Title: Zymomonas mobilis Efflux pump membrane protein (ZMO0965)

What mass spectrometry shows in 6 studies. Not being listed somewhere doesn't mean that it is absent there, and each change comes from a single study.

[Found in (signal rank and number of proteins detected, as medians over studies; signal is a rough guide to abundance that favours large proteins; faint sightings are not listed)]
- cultured cells [#350 of 1500 (6 studies, 250 to 620)]

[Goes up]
- cellobiose-adapted growth vs glucose growth — extracellular fraction (culture supernatant) of Zymomonas mobilis ZM4 expressing Caulobacter crescentus glycosyl hydrolase GH3 — 1.9x (n=3)
- 0.1 M isobutanol vs untreated minimal medium — Zymomonas mobilis ZM4 cultures grown anaerobically — 1.5x (n=4)
- 0.15 M isobutanol vs untreated minimal medium — Zymomonas mobilis ZM4 cultures grown anaerobically — 1.9x (n=4)